TG O-18:0_18:0_22:4

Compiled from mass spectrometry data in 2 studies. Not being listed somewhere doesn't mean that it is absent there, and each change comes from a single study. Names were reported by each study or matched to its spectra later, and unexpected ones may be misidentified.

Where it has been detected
  testis (Mus musculus) [1 study]
  liver (Mus musculus) [1 study]
  liver tumor (Mus musculus) [1 study]